Staphylococcus aureus acnA, Aconitate hydratase [A0A0H2XKH5]

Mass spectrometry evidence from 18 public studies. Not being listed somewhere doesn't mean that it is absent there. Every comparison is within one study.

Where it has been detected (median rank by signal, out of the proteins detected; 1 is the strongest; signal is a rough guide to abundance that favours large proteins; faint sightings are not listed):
• cultured cells	rank 53 of 1200 (13 studies, middle half 29 to 180)

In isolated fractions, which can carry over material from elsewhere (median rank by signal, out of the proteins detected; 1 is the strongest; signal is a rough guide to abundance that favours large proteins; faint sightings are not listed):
• cultured cells, insoluble fraction	rank 12 of 600 (1 study)
• cultured cells, cell surface	rank 50 of 560 (1 study)
• cultured cells, cytoplasm	rank 71 of 730 (1 study)
• cultured cells, culture medium	rank 83 of 510 (3 studies, 81 to 330)

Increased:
• xdrA mutant vs wild type, stationary phase (15 h) — secreted proteins (TCA-precipitated culture supernatant) of Staphylococcus aureus USA300 LAC grown in TSB for 15 h — 2.4-fold (n=3)
• 6 h vs 3 h of growth — cells of Staphylococcus aureus USA300 LAC grown in TSB — 2.5-fold (n=4)
• 16 h vs 3 h of growth — cells of Staphylococcus aureus USA300 LAC grown in TSB — 3.7-fold (n=4)
• SS1045B (0.5 uM, 18 h) vs DMSO vehicle — culture supernatant (secretome) of methicillin-resistant Staphylococcus aureus MRSA-1369 grown in chemically defined medium — 2.1-fold (n=3)
• growth in milk vs growth on BHI — Staphylococcus aureus JE2 (MRSA) cultures grown on agar — 2.3-fold (n=5)
• growth in milk vs growth on bovine serum — Staphylococcus aureus JE2 (MRSA) cultures grown on agar — 2.3-fold (n=5)

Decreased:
• pooled human serum (2 h) vs RPMI 1640 medium (2 h) — Staphylococcus aureus strain BPH2760 cultured cells — 2.2-fold (n=6)
• pooled human serum (2 h) vs RPMI 1640 medium (2 h) — Staphylococcus aureus strain BPH2819 cultured cells — 2-fold (n=6)
• 500 µM 2,2-dipyridyl (6 h) vs untreated — Staphylococcus aureus USA300 LAC wild-type cells grown in TSB — 16-fold (n=3)